Title: Nucleolar protein 14 (Nop14), Mus musculus

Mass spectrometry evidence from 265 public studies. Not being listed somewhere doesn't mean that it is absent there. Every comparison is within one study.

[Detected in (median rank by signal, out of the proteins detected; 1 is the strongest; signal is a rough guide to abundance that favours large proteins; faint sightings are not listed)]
• ML-1 cells  rank 600 of 7000 (1 study)
• lymph node T cells  rank 600 of 7000 (1 study)
• spermatogonia  rank 630 of 5900 (2 studies, 180 to 1100)
• E0771 cells  rank 790 of 6000 (1 study)
• gastruloids  rank 840 of 5000 (1 study)
• B16-F10 cells  rank 1000 of 7400 (1 study)
• MH22a cells  rank 980 of 6300 (1 study)
• Th2 cells  rank 1100 of 7200 (2 studies, 1000 to 1200)
• BMA3.1A7 cells  rank 980 of 5500 (1 study)
• B cells  rank 1000 of 6000 (3 studies, 490 to 2600)
• embryo  rank 1000 of 5700 (1 study)
• Pfa1 cells  rank 860 of 4100 (1 study)
• embryonic stem cells  rank 960 of 5000 (25 studies, middle half 780 to 1700)
• immortalized macrophages  rank 980 of 4900 (1 study)
• activated CD4+ T cells  rank 950 of 4600 (2 studies, 840 to 1100)
• spermatocytes  rank 1200 of 7000 (1 study)
• colon epithelial cells  rank 1200 of 6800 (3 studies, 1200 to 3500)
• pluripotent stem cells  rank 1200 of 7000 (1 study)
• blood progenitor cells  rank 1300 of 8300 (1 study)
• head  rank 1100 of 5800 (1 study)
• Th17 cells  rank 1000 of 4600 (2 studies, 670 to 1400)
• LLC cells  rank 1100 of 5500 (1 study)
• CGR8 cells  rank 1200 of 6000 (1 study)
• somites  rank 1400 of 7500 (1 study)
• anterior presomitic mesoderm  rank 1400 of 7500 (1 study)
• CD8+ T cells  rank 1400 of 6600 (13 studies, middle half 810 to 1900)
• posterior presomitic mesoderm  rank 1500 of 7400 (1 study)
• cytotoxic T cells  rank 1500 of 6600 (5 studies, 1300 to 2000)
• BV-2 cells  rank 1400 of 6100 (4 studies, 1000 to 2300)
• activated B cells  rank 1600 of 7800 (2 studies, 980 to 2200)
• CLU177 cells  rank 1200 of 4100 (1 study)
• muscle satellite cells  rank 960 of 2700 (1 study)
• immortalized bone marrow-derived macrophages  rank 1300 of 4800 (4 studies, 1200 to 2100)
• fibroblasts  rank 1500 of 6400 (2 studies, 1200 to 1800)
• T cells  rank 1600 of 6800 (2 studies, 1500 to 1600)
• LM3 cells  rank 1400 of 5800 (1 study)
• B16 cells  rank 1400 of 5600 (1 study)
• pre-B cells  rank 1100 of 3100 (1 study)
• IMG microglial cells  rank 1700 of 7700 (2 studies, 1300 to 2100)
• cancer-associated fibroblasts  rank 1500 of 5500 (1 study)
• kidney medullary cells  rank 1300 of 4200 (1 study)
• bone marrow inflammatory monocytes  rank 1700 of 6700 (1 study)
• colon epithelium (Mus musculus with Citrobacter rodentium)  rank 1700 of 6300 (1 study)
• N9 microglia  rank 1700 of 6300 (1 study)
• KP-1 cells  rank 1300 of 3600 (1 study)
• J774A.1 cells  rank 1700 of 5900 (1 study)
• Neuro-2a cells  rank 1800 of 6900 (3 studies, 1100 to 2000)
• small cell lung cancer cells  rank 1600 of 5700 (1 study)
• naive CD8+ T cells  rank 1500 of 4700 (2 studies, 970 to 2000)
• Hoxb8-derived macrophages  rank 1500 of 4300 (1 study)
• CD4+ T cells  rank 1800 of 6600 (8 studies, middle half 1600 to 2700)
• Ba/F3 cells  rank 1600 of 4900 (3 studies, 1300 to 1700)
• spleen B cells  rank 1800 of 5900 (2 studies, 1500 to 2000)
• NIH-3T3 cells  rank 1700 of 5300 (6 studies, 940 to 2500)
• embryo head  rank 2000 of 7400 (1 study)
• embryonic fibroblasts  rank 1900 of 6400 (19 studies, middle half 1300 to 2800)
• NSC-34 cells  rank 1900 of 6300 (1 study)
• hepatocytes  rank 2100 of 7100 (2 studies, 1700 to 2400)
• Pfa1 embryonic fibroblasts  rank 1100 of 1900 (1 study)
• blastocyst  rank 1700 of 4400 (3 studies, 1400 to 1800)
• lung adenocarcinoma cells  rank 1900 of 5500 (1 study)
• preCFU-E bone marrow progenitors  rank 1700 of 4400 (1 study)
• RAW264.7 cells  rank 1800 of 5300 (3 studies, 1400 to 1900)
• Y1 cells  rank 1500 of 3400 (1 study)
• T-cell blasts  rank 1600 of 4100 (1 study)
• pancreatic cancer organoids  rank 1800 of 5100 (1 study)
• hepatoma cells  rank 2400 of 8600 (1 study)
• KPK cells  rank 1600 of 3700 (1 study)
• MEF cells  rank 1900 of 5100 (1 study)
• primary myoblasts  rank 1900 of 5000 (2 studies, 1200 to 2600)
• mIMCD-3 cells  rank 1900 of 5100 (2 studies, 1600 to 2300)
• lung tumor-derived cells  rank 1200 of 1800 (1 study)
• Hoxb8 progenitor cells  rank 1900 of 4800 (1 study)
• RAW264.7 cells (Mus musculus with Streptococcus suis)  rank 1500 of 2800 (1 study)
• MutuDC cells  rank 2300 of 6400 (1 study)
• γδT17 cells  rank 2300 of 6100 (1 study)
• GT1-7 cells  rank 1900 of 4200 (1 study)
• bone marrow pro/pre-B cells  rank 2000 of 4200 (1 study)
• CT26 cells  rank 1500 of 2100 (1 study)
• hematopoietic progenitor cells  rank 2600 of 6600 (1 study)
• induced regulatory T cells  rank 2000 of 3800 (1 study)
• preMegE bone marrow progenitors  rank 2100 of 4200 (1 study)
• spinal cord neural stem cells  rank 2400 of 5400 (1 study)
• muscle stem cells  rank 2800 of 6900 (1 study)
• intestinal organoids  rank 2500 of 5300 (2 studies, 1900 to 3000)
• AML cells  rank 2500 of 5600 (1 study)
• bone marrow-derived macrophages  rank 2900 of 7000 (4 studies, 1700 to 5500)
• naive CD4+ T cells  rank 2300 of 4200 (2 studies, 1900 to 2600)
• Hepa 1-6 cells  rank 3100 of 7800 (1 study)
• mini-oocytes  rank 2800 of 6000 (1 study)
• marginal zone B cells  rank 2500 of 4900 (1 study)
• mammary tumor cells  rank 1900 of 2700 (1 study)
• splenic marginal zone B cells  rank 2500 of 4900 (1 study)
• AML12 cells  rank 2300 of 4100 (3 studies, 1800 to 3300)
• thymus  rank 3300 of 7900 (2 studies, 2000 to 4500)
• cortical neurons  rank 3000 of 6700 (2 studies, 2400 to 3700)
• round spermatids  rank 3100 of 7000 (1 study)
• osteoclasts  rank 2200 of 3500 (1 study)
• activated splenocytes  rank 2700 of 5000 (1 study)
• lineage-negative bone marrow cells  rank 2400 of 4000 (1 study)
• spleen  rank 3400 of 8100 (7 studies, 2000 to 5300)
• cortical neurons (Mus musculus with West Nile virus)  rank 2600 of 4800 (1 study)
• colon (Mus musculus with Citrobacter rodentium)  rank 2700 of 4700 (1 study)
• intestinal crypts  rank 2500 of 3800 (2 studies, 2100 to 2800)
• natural killer cells  rank 2800 of 4600 (2 studies, 2600 to 2900)
• kidney  rank 3800 of 8700 (2 studies, 2500 to 5100)
• tenocytes  rank 3200 of 6200 (1 study)
• cortical astrocytes  rank 3400 of 6500 (1 study)
• lung fibroblasts  rank 3500 of 7100 (1 study)
• C2C12 cells  rank 3300 of 6100 (2 studies, 2900 to 3700)
• pancreatic cancer cells  rank 3600 of 7100 (1 study)
• primary neurons  rank 4100 of 9200 (1 study)
• pancreatic epithelial cells  rank 3100 of 5400 (1 study)
• bEnd.3 cells  rank 3200 of 5600 (1 study)
• microglia  rank 3600 of 7000 (5 studies, 700 to 5800)
• peritoneal exudate cells  rank 3000 of 4700 (1 study)
• liver  rank 3700 of 7200 (14 studies, middle half 3000 to 4800)
• pancreas  rank 3800 of 7400 (2 studies, 3600 to 4000)
• Paneth cells (Mus musculus with Salmonella enterica)  rank 3000 of 4600 (1 study)
• neural stem cells  rank 3500 of 6000 (2 studies, 2100 to 5000)
• spinal cord macrophages  rank 4200 of 8400 (1 study)
• MIN6 cells  rank 4200 of 8300 (1 study)
• macrophages  rank 3400 of 5500 (2 studies, 3100 to 3800)
• ovary  rank 3900 of 6900 (2 studies, 3000 to 4700)
• Paneth cells  rank 3200 of 4600 (1 study)
• small intestine epithelium  rank 3300 of 4900 (1 study)
• lung  rank 4200 of 7400 (2 studies, 3800 to 4600)
• femur  rank 3800 of 6200 (1 study)
• skin fibroblasts  rank 3600 of 5400 (1 study)
• mast cells  rank 4000 of 6600 (1 study)
• intestinal epithelial cells  rank 4300 of 7300 (1 study)
• forearm bone  rank 4100 of 6400 (1 study)
• pelvis  rank 4000 of 6100 (1 study)
• colon  rank 5000 of 8800 (3 studies, 4500 to 6200)
• glomeruli  rank 5200 of 9700 (1 study)
• testis  rank 5000 of 8900 (2 studies, 3900 to 6200)
• spinal cord stem cell cultures  rank 4700 of 7700 (1 study)
• peritoneal macrophages  rank 4500 of 6800 (1 study)
• splenic red pulp macrophages  rank 4400 of 6400 (1 study)
• brain  rank 5700 of 11000 (1 study)
• stomach  rank 5200 of 7700 (1 study)

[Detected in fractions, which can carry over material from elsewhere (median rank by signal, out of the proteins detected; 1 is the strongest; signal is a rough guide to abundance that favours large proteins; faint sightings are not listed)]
• pluripotent stem cells, chromatin  rank 210 of 5600 (1 study)
• embryonic stem cells, mitotic chromosomes  rank 160 of 3100 (1 study)
• embryonic stem cells, chromatin  rank 220 of 3400 (6 studies, 65 to 470)
• epiblast stem cells, chromatin  rank 370 of 4000 (1 study)
• embryonic stem cells, nucleus  rank 380 of 4200 (3 studies, 82 to 1100)
• early differentiated embryonic stem cells, chromatin  rank 410 of 4200 (1 study)
• leptotene/zygotene spermatocytes, chromatin  rank 370 of 1700 (1 study)
• forebrain excitatory neurons, nucleus  rank 450 of 2100 (1 study)
• embryonic stem cells, nuclear extract  rank 730 of 3800 (1 study)
• stem cells, chromatin  rank 1000 of 4600 (1 study)
• C2C12 cells, nucleus  rank 1200 of 5800 (1 study)
• mesothelial cells, membranes  rank 1400 of 6000 (1 study)

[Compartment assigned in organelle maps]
• nucleus  RAW264.7 cells
• nucleus, non-chromatin  E14TG2a cells

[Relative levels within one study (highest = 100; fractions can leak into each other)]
• blastocyst 100, morula 57, 8-cell embryo 43, 4-cell embryo 18, down to late 2-cell embryo 11
• BV-2 cells 100, microglia 36, cultured microglia 5
• fractions of neural stem cells: nucleus 100, cytosol 43, whole 27

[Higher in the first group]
• 50 uM H2O2 for 12 h vs untreated, in mouse 661W photoreceptor-derived cells: 1.9× (n=3)
• 8-cell embryo vs 4-cell embryo, in mouse oocytes and preimplantation embryos: 2.4× (n=3)
• LPS + IL-4 stimulation vs naive, in primary B cells from mouse lymph nodes, activated in culture: 5.1× (n=3)
• activated vs naive, in primary B cells from mouse lymph nodes: 2.9× (n=3)
• LPS and IL-4 (24 h) vs naive, in CD19+ B cells sorted from lymph nodes of adult C57BL/6 mice: 3.1× (n=3)
• anti-CD40 (40 h) vs naive, in B cells purified from lymph nodes of adult C57BL/6 mice: 1.6× (n=3)
• anti-CD40 + IL-4 (40 h) vs naive, in B cells purified from lymph nodes of adult C57BL/6 mice: 2.8× (n=3)
• anti-IgM (40 h) vs naive, in B cells purified from lymph nodes of adult C57BL/6 mice: 2.3× (n=3)
• anti-IgM + anti-CD40 (40 h) vs naive, in B cells purified from lymph nodes of adult C57BL/6 mice: 3× (n=3); this study has 2 more such comparisons
• blastocyst vs full-grown oocyte, in blastocysts from C57BL/6J female x PWK/PhJ male mice, cultured in vitro from 8-cell embryos vs full-grown oocytes of C57BL/6J female mice: quantified only in Blastocyst (n=2)
• leukemia with heterozygous mutant IL7R vs control pro/pre-B cells, in sorted CD45-intermediate B220-intermediate IgM-negative pro- and pre-B cell precursors from bone marrow of mice: 1.5× (n=3)
• leukemia with homozygous mutant IL7R vs control pro/pre-B cells, in sorted CD45-intermediate B220-intermediate IgM-negative pro- and pre-B cell precursors from bone marrow of mice: 1.9× (n=3)
• CD3/CD28 activation for 24 h vs non-stimulated, empty vector, in primary CD4+ T cells from mice transduced with an empty vector: 1.5× (n=4)
• CD3/CD28 activation for 48 h vs non-stimulated, empty vector, in primary CD4+ T cells from mice transduced with an empty vector: 1.6× (n=4)
• CD3/CD28 stimulation for 48 h vs not stimulated, Foxk1 knockout, in CD8+ T cells from wild-type mice: 2× (n=4)
• wild-type C. rodentium-attached cells (6 dpi) vs uninfected, in EpCAM+ colonic epithelial cells sorted from distal colon of C57BL/6 mice: 1.6× (n=3)
• CRM12 C. rodentium-attached cells (6 dpi) vs uninfected, in EpCAM+ colonic epithelial cells sorted from distal colon of C57BL/6 mice: 1.7× (n=3)
• CYLD-deficient vs wild-type, day 4 of reprogramming, in mouse embryonic fibroblasts and early iPSC colonies during reprogramming with Yamanaka factors: 1.7× (n=3)
• day 3 vs day 0 of reprogramming, wild-type, in mouse embryonic fibroblasts and early iPSC colonies during reprogramming with Yamanaka factors: 1.7× (n=3)
• day 3 vs day 0 of reprogramming, CYLD-deficient, in mouse embryonic fibroblasts and early iPSC colonies during reprogramming with Yamanaka factors: 1.8× (n=3)
• serum/LIF steady state vs 2iL ground state, in mouse E14Tg2a embryonic stem cells: 1.6× (n=3)
• CHIR99021 only (PD0325901 withdrawn) for 3 days vs 2iL, in mouse E14Tg2a embryonic stem cells: 1.7× (n=3)
• wild-type Citrobacter rodentium infection vs uninfected, in intestinal epithelial cells isolated from the colon of mice: 2.2× (n=2)
• Slc33a1 knockout with empty vector vs Slc33a1 cDNA add-back, in Slc33a1 knockout KPK mouse lung cancer cells: 1.3× (n=3)
• late 2-cell embryo vs late 1-cell embryo, in mouse oocytes and preimplantation embryos: quantified only in late 2-cell (n=3)
• liver-specific Lonp1 knockout vs wild type, in liver of mice: 2.9× (n=3)
• low arginine vs normal arginine medium, both with DMSO, in mouse MBEC4 brain microvascular endothelial cells: 1.9× (n=3)
• low arginine vs normal arginine medium, both with GCN2iB, in mouse MBEC4 brain microvascular endothelial cells: 1.7× (n=3)
• 24 h activation with anti-CD3/CD28 vs resting, young mice, in naive CD4+ T cells purified from spleens of mice: 4× (n=3)
• valinomycin vs vehicle, in mouse NIH-3T3 fibroblasts: quantified only in Valinomycin (n=3)
• round spermatids vs late diplotene spermatocytes, in sorted male germ cells from mouse testis: 1.6× (n=3)

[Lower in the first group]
• Myc knockout vs control, in splenic follicular B cells from mice, sorted and activated in culture with anti-IgM and IL-4 for 24 h: 1.9× (n=3)
• rapamycin vs no rapamycin, both with anti-IgM + anti-CD40 + IL-4, in primary B cells from mouse lymph nodes, activated in culture: 1.6× (n=3)
• 24 h starvation vs untreated, in cultured Kras-driven mouse cancer cells (PMXS vector control line): 1.3× (n=3)
• C. rodentium-attached vs non-attached cells, wild-type infection at 6 dpi, in EpCAM+ colonic epithelial cells sorted from distal colon of C57BL/6 mice: 2.2× (n=3)
• C. rodentium-attached vs non-attached cells, CRM12 infection at 6 dpi, in EpCAM+ colonic epithelial cells sorted from distal colon of C57BL/6 mice: 1.7× (n=3)
• 2i + LIF medium vs serum + LIF medium, in chromatin purified by SPACE from 46C mouse embryonic stem cells: 2× (n=2)
• Ctu1 knockout vs control, both with 50 nM rapamycin, in mouse EPP2 pancreatic cancer cells with doxycycline-induced Cas9: 1.8× (n=5)
• Elp3 knockout vs control, both with 50 nM rapamycin, in mouse EPP2 pancreatic cancer cells with doxycycline-induced Cas9: 1.7× (n=5)
• 50 nM rapamycin (40 h) vs DMSO in Ctu1 knockout cells, in mouse EPP2 pancreatic cancer cells with doxycycline-induced Cas9: 1.5× (n=5)
• 50 nM rapamycin (40 h) vs DMSO in Elp3 knockout cells, in mouse EPP2 pancreatic cancer cells with doxycycline-induced Cas9: 1.6× (n=5)
• 96 h vs 0 h, in mouse embryonic stem cell-derived gastruloids: 1.7× (n=3)
• 120 h vs 0 h, in mouse embryonic stem cell-derived gastruloids: 1.8× (n=3)
• day 4 neutrophils vs day 0 progenitors, control cells, in neutrophils differentiated from mouse Hoxb8 cells for 4 days vs mouse Hoxb8 cell-derived progenitors, before differentiation: 19× (n=3)
• extracellular lipid IVa vs extracellular Kdo2-lipid A (1 ng/mL, 24 h), in immortalized bone-marrow-derived macrophages from mice: 1.6× (n=3)
• differentiated enterocyte-like state (Wnt inhibition with IWP-2) vs crypt-like state (Wnt stimulation with CHIR99021), in mini-gut organoids grown from mouse Lgr5+ intestinal stem cells in Matrigel: 3.9× (n=3)
• differentiated (Wnt inhibition, IWP-2) vs crypt-like (Wnt stimulation, CHIR99021), in mini-gut organoids grown in Matrigel from mouse Lgr5+ intestinal stem cells: 4.1× (n=3)
• poly(I:C) (10 µg/ml, 24 h) vs untrained, in macrophages differentiated in culture from mouse Hoxb8 progenitors with M-CSF: 1.8× (n=4)
• early diplotene vs late pachytene spermatocytes, in sorted male germ cells from mouse testis: 1.5× (n=3)

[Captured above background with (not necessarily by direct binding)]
• flow-sorted mitotic chromosomes vs mitotic lysate pellet, in mitotic lysate pellet of metaphase-arrested mouse E14Tg2a embryonic stem cells: 5.4× (n=3)
• SNF2H IP in wild-type cells vs mock IP in Snf2h knockout cells, in anti-SNF2H pull-downs from mouse embryonic stem cells: quantified only in Wild type (n=3)
• EU-labelled vs no-EU control, 0 h of NANOG degradation, in EU-RNA click-chemistry pull-downs from mouse embryonic stem cells: 3.4× (n=3)
• EED pull-down from wild-type vs Eed knockout cells, in anti-EED pull-downs from mouse trophoblast stem cells: 2.9× (n=3)

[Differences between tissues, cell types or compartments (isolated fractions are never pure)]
• kidney vs liver, ZT7, in Mus musculus nuclear extract: 2.6× lower (n=3)
• liver vs brain, in Mus musculus: 1.7× higher (n=2)
• nucleus vs whole cell input, in mouse neural stem cells: 3.7× higher (n=4)
• nucleus vs cytosol, in mouse neural stem cells: 2.3× higher (n=4)
• pDC vs cDC2, in Mus musculus: 3.1× lower (n=4)
• preCFU-E vs preMegE, both wild type, in Mus musculus: 1.6× higher (n=3)
• TIS vs parental cell lysate, in Mus musculus T-cell blasts: 4.9× lower (n=3)
• exosomes vs parental cell lysate, in Mus musculus T-cell blasts: 2.1× higher (n=3)
• TIS vs parental cell lysate, in Mus musculus T-cell blasts: 3× lower (n=3)

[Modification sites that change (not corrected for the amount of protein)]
• S96 phosphorylation (Q8R3N1): etoposide (0.5 µM, 4 h) vs untreated, in mouse embryonic stem cells grown in SILAC medium: 1.6× lower (n=2)